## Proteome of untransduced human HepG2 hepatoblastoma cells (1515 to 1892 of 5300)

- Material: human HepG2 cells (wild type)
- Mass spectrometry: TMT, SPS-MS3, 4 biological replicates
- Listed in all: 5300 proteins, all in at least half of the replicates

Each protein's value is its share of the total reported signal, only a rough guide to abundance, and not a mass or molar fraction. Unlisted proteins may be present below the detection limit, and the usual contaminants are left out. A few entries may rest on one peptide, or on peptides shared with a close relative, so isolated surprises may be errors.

gene	protein id	abundance (%)
NXF1	Q9UBU9	0.018
RDH13	Q8NBN7	0.018
TMOD3	Q9NYL9	0.018
UNC45A	Q9H3U1	0.018
ZRANB2	O95218	0.018
S100A11	P31949	0.018
LCMT1	Q9UIC8	0.018
SEL1L	Q9UBV2	0.018
C4BPA	P04003	0.018
ARL6IP4	Q66PJ3	0.018
C1QBP	Q07021	0.018
BYSL	Q13895	0.018
VKORC1L1	Q8N0U8	0.018
CD46	P15529	0.018
COG8	Q96MW5	0.018
NAA35	Q5VZE5	0.018
ANXA2	P07355	0.018
TMEM33	P57088	0.018
FIGNL1	Q6PIW4	0.018
PEPD	P12955	0.018
CTSC	P53634	0.018
DCTN2	Q13561	0.018
MCCC1	Q96RQ3	0.018
CSRP1	P21291	0.018
GMEB1	Q9Y692	0.018
TECR	Q9NZ01	0.018
WNK1	Q9H4A3	0.018
HINT1	P49773	0.018
RFC1	P35251	0.018
ATAD3B	Q5T9A4	0.018
HGS	O14964	0.018
FIP1L1	Q6UN15	0.018
CAPG	P40121	0.018
HMOX2	P30519	0.018
SLC12A4	Q9UP95	0.018
DYNLL1	P63167	0.018
PAPOLA	P51003	0.017
RPS8	P62241	0.017
TXNDC9	O14530	0.017
ATAD1	Q8NBU5	0.017
PPAN	Q9NQ55	0.017
MORF4L1	Q9UBU8	0.017
TXNRD1	Q16881	0.017
DCAKD	Q8WVC6	0.017
PPP1R12A	O14974	0.017
TAGLN	Q01995	0.017
YWHAQ	P27348	0.017
MRPL15	Q9P015	0.017
ASL	P04424	0.017
HDGF	P51858	0.017
ATP5PB	P24539	0.017
EXOC2	Q96KP1	0.017
SRRM2	Q9UQ35	0.017
ZC3H7B	Q9UGR2	0.017
SSBP1	Q04837	0.017
ABCD3	P28288	0.017
RP2	O75695	0.017
RBM42	Q9BTD8	0.017
EXOC1	Q9NV70	0.017
ABHD12	Q8N2K0	0.017
MAP1B	P46821	0.017
AAMP	Q13685	0.017
BAZ1A	Q9NRL2	0.017
RPL22	P35268	0.017
RPS27L	Q71UM5	0.017
TRIP11	Q15643	0.017
HSPA4L	O95757	0.017
EDF1	O60869	0.017
H2AZ1	P0C0S5	0.017
AKAP1	Q92667	0.017
GSTM2	P28161	0.017
HP1BP3	Q5SSJ5	0.017
PTMA	P06454	0.017
LRRC57	Q8N9N7	0.017
NUP107	P57740	0.017
WDR3	Q9UNX4	0.017
FUCA1	P04066	0.017
SNX2	O60749	0.017
VTA1	Q9NP79	0.017
CLINT1	Q14677	0.017
RCOR1	Q9UKL0	0.017
BIRC6	Q9NR09	0.017
DAP3	P51398	0.017
SART1	O43290	0.017
TARS2	Q9BW92	0.017
YY1	P25490	0.017
QNG1	Q5T6V5	0.017
ATAD3A	Q9NVI7	0.017
PAF1	Q8N7H5	0.017
LSM12	Q3MHD2	0.017
NUTF2	P61970	0.017
NCLN	Q969V3	0.017
IRF2BP1	Q8IU81	0.017
ERAL1	O75616	0.017
TBCD	Q9BTW9	0.017
MMTAG2	Q9BU76	0.017
SLC16A3	O15427	0.017
REEP5	Q00765	0.017
ALDH16A1	Q8IZ83	0.017
NUP160	Q12769	0.017
NEU1	Q99519	0.017
ERLIN2	O94905	0.017
TXNL1	O43396	0.017
SLC4A1AP	Q9BWU0	0.017
GAS2	O43903	0.017
SNRPE	P62304	0.017
SMAP	O00193	0.017
MLH1	P40692	0.017
RPL31	P62899	0.017
SRSF11	Q05519	0.017
SARDH	Q9UL12	0.017
GUF1	Q8N442	0.016
CFL2	Q9Y281	0.016
TRIM71	Q2Q1W2	0.016
UBE2L3	P68036	0.016
HSPA14	Q0VDF9	0.016
LMF2	Q9BU23	0.016
RO60	P10155	0.016
ANKFY1	Q9P2R3	0.016
NIPSNAP2	O75323	0.016
BPHL	Q86WA6	0.016
RAE1	P78406	0.016
U2AF1	Q01081	0.016
SLC25A4	P12235	0.016
RRM1	P23921	0.016
VPS36	Q86VN1	0.016
CDC73	Q6P1J9	0.016
PSMD5	Q16401	0.016
SEPTIN6	Q14141	0.016
KLC2	Q9H0B6	0.016
PTBP3	O95758	0.016
PLA2G15	Q8NCC3	0.016
KDM1A	O60341	0.016
UBE2D3	P61077	0.016
SCCPDH	Q8NBX0	0.016
NSUN5	Q96P11	0.016
SNX12	Q9UMY4	0.016
MAN2A1	Q16706	0.016
COG4	Q9H9E3	0.016
COPS7A	Q9UBW8	0.016
DIS3	Q9Y2L1	0.016
CCNA2	P20248	0.016
AVEN	Q9NQS1	0.016
RAC1	P63000	0.016
PPP1R8	Q12972	0.016
ST6GAL1	P15907	0.016
DHRS7B	Q6IAN0	0.016
NOC4L	Q9BVI4	0.016
CTCF	P49711	0.016
RBM15	Q96T37	0.016
NSFL1C	Q9UNZ2	0.016
NUP37	Q8NFH4	0.016
AASDHPPT	Q9NRN7	0.016
DNAJC10	Q8IXB1	0.016
LPP	Q93052	0.016
TFAM	Q00059	0.016
SDHB	P21912	0.016
PHF3	Q92576	0.016
NT5DC1	Q5TFE4	0.016
NUP155	O75694	0.016
CDK6	Q00534	0.016
LSM1	O15116	0.016
ADPRS	Q9NX46	0.016
WDR46	O15213	0.016
CAMK2D	Q13557	0.016
ISYNA1	Q9NPH2	0.016
GTF2H4	Q92759	0.016
SHPK	Q9UHJ6	0.016
ARHGEF18	Q6ZSZ5	0.016
GOSR1	O95249	0.016
DDX24	Q9GZR7	0.016
MAPK14	Q16539	0.016
HBA1	P69905	0.016
SLC25A11	Q02978	0.016
CNDP2	Q96KP4	0.016
ELP2	Q6IA86	0.016
NOL11	Q9H8H0	0.016
PDCD6	O75340	0.016
CDK2	P24941	0.016
PPCS	Q9HAB8	0.016
PROX1	Q92786	0.016
EXOSC2	Q13868	0.016
GSTK1	Q9Y2Q3	0.016
SRP9	P49458	0.016
PTBP1	P26599	0.016
HNMT	P50135	0.016
PCCB	P05166	0.016
KLC4	Q9NSK0	0.016
PDCD4	Q53EL6	0.016
CST3	P01034	0.016
ELAVL1	Q15717	0.016
EMC1	Q8N766	0.016
DCUN1D1	Q96GG9	0.015
YME1L1	Q96TA2	0.015
BANF1	O75531	0.015
POLB	P06746	0.015
NLN	Q9BYT8	0.015
UTP6	Q9NYH9	0.015
TXNL4A	P83876	0.015
CORO1A	P31146	0.015
DNAJC13	O75165	0.015
POLR1A	O95602	0.015
PTPN23	Q9H3S7	0.015
GCC2	Q8IWJ2	0.015
FKBP15	Q5T1M5	0.015
ACSL5	Q9ULC5	0.015
EIF4H	Q15056	0.015
SUPT6H	Q7KZ85	0.015
MIPEP	Q99797	0.015
SUPT5H	O00267	0.015
RPAP3	Q9H6T3	0.015
IMP3	Q9NV31	0.015
SQOR	Q9Y6N5	0.015
NARS2	Q96I59	0.015
NDUFS4	O43181	0.015
ZC3HAV1	Q7Z2W4	0.015
CPSF2	Q9P2I0	0.015
DNAJC3	Q13217	0.015
FKBP8	Q14318	0.015
CRLF1	O75462	0.015
SRXN1	Q9BYN0	0.015
SRP68	Q9UHB9	0.015
RABGAP1L	Q5R372	0.015
MAP2K3	P46734	0.015
GET3	O43681	0.015
PRKACB	P22694	0.015
PAFAH1B1	P43034	0.015
HPRT1	P00492	0.015
P3H1	Q32P28	0.015
BOP1	Q14137	0.015
NDRG3	Q9UGV2	0.015
SLC25A24	Q6NUK1	0.015
PRPS1	P60891	0.015
PRPF38A	Q8NAV1	0.015
DARS2	Q6PI48	0.015
TRMT5	Q32P41	0.015
NAP1L1	P55209	0.015
CRIP2	P52943	0.015
LMAN2L	Q9H0V9	0.015
MIF	P14174	0.015
DNAJC8	O75937	0.015
NDUFB11	Q9NX14	0.015
P3H4	Q92791	0.015
HTT	P42858	0.015
EMC7	Q9NPA0	0.015
MYO6	Q9UM54	0.015
MYORG	Q6NSJ0	0.015
SERPINC1	P01008	0.015
TOR1AIP1	Q5JTV8	0.015
SUPV3L1	Q8IYB8	0.015
NT5E	P21589	0.015
POLR1E	Q9GZS1	0.015
NUP54	Q7Z3B4	0.015
RCC1	P18754	0.015
PSMG2	Q969U7	0.015
TBCA	O75347	0.015
STX5	Q13190	0.015
MYLK	Q15746	0.015
MECR	Q9BV79	0.015
ACOT7	O00154	0.015
C1orf167	Q5SNV9	0.015
VPS26A	O75436	0.015
SEPTIN8	Q92599	0.015
COPG2	Q9UBF2	0.015
PRKCA	P17252	0.015
HIP1R	O75146	0.015
ABCB1	P08183	0.015
CDC27	P30260	0.015
TRIM33	Q9UPN9	0.015
ACADM	P11310	0.015
NT5C2	P49902	0.015
MCEE	Q96PE7	0.015
PRPF38B	Q5VTL8	0.015
INTS1	Q8N201	0.015
NHLRC2	Q8NBF2	0.015
ABLIM1	O14639	0.014
ALYREF	Q86V81	0.014
CREBBP	Q92793	0.014
COPS2	P61201	0.014
MRPS16	Q9Y3D3	0.014
INTS9	Q9NV88	0.014
EPS15	P42566	0.014
TIMM13	Q9Y5L4	0.014
RHOC	P08134	0.014
ARSB	P15848	0.014
FAHD2A	Q96GK7	0.014
PPP1CB	P62140	0.014
YBX1	P67809	0.014
ORMDL3	Q8N138	0.014
ACACB	O00763	0.014
NDUFA6	P56556	0.014
FTCD	O95954	0.014
RPL27	P61353	0.014
UCHL5	Q9Y5K5	0.014
PGP	A6NDG6	0.014
BNIP1	Q12981	0.014
PSMD8	P48556	0.014
EIF2B1	Q14232	0.014
PNO1	Q9NRX1	0.014
RWDD1	Q9H446	0.014
USP14	P54578	0.014
RAB14	P61106	0.014
FBXO5	Q9UKT4	0.014
PKLR	P30613	0.014
DDX28	Q9NUL7	0.014
ZPR1	O75312	0.014
HNRNPA0	Q13151	0.014
METAP2	P50579	0.014
CHMP4A	Q9BY43	0.014
GTPBP1	O00178	0.014
PPIL1	Q9Y3C6	0.014
KPNA2	P52292	0.014
ZC3H11A	O75152	0.014
HNF4A	P41235	0.014
SARNP	P82979	0.014
ARFGAP1	Q8N6T3	0.014
CISD2	Q8N5K1	0.014
BUB3	O43684	0.014
TERF2	Q15554	0.014
SYNRG	Q9UMZ2	0.014
MRPS7	Q9Y2R9	0.014
AKR1B1	P15121	0.014
HMCES	Q96FZ2	0.014
ERGIC1	Q969X5	0.014
TRMT1	Q9NXH9	0.014
SUGP1	Q8IWZ8	0.014
CAP2	P40123	0.014
PPP2R1B	P30154	0.014
ABCB8	Q9NUT2	0.014
KPNA6	O60684	0.014
GLB1	P16278	0.014
COPS6	Q7L5N1	0.014
NELFE	P18615	0.014
FXN	Q16595	0.014
MRPS15	P82914	0.014
TRRAP	Q9Y4A5	0.014
SPAG7	O75391	0.014
WDR37	Q9Y2I8	0.014
KYAT3	Q6YP21	0.014
LUZP1	Q86V48	0.014
COMMD10	Q9Y6G5	0.014
SFXN1	Q9H9B4	0.014
WARS1	P23381	0.014
GLA	P06280	0.014
WDR6	Q9NNW5	0.014
MCAT	Q8IVS2	0.014
DIMT1	Q9UNQ2	0.014
SLC2A1	P11166	0.014
FAM98B	Q52LJ0	0.014
GLUL	P15104	0.014
STOM	P27105	0.014
PPIE	Q9UNP9	0.014
PDCL3	Q9H2J4	0.014
PIGK	Q92643	0.014
SPTLC2	O15270	0.014
BAG2	O95816	0.014
CPSF7	Q8N684	0.014
THUMPD3	Q9BV44	0.014
CAST	P20810	0.014
RECQL5	O94762	0.014
BZW2	Q9Y6E2	0.014
ZNF512	Q96ME7	0.014
HDGFL2	Q7Z4V5	0.014
TGOLN2	O43493	0.014
SMYD3	Q9H7B4	0.014
KLB	Q86Z14	0.014
NELFCD	Q8IXH7	0.014
NEK7	Q8TDX7	0.014
CPSF1	Q10570	0.014
UTP4	Q969X6	0.014
AACS	Q86V21	0.014
ATP6V0C	P27449	0.014
AHCYL2	Q96HN2	0.014
WARS2	Q9UGM6	0.014
GPS1	Q13098	0.014
UQCRHL	A0A096LP55	0.014
PALMD	Q9NP74	0.014
RAD21	O60216	0.014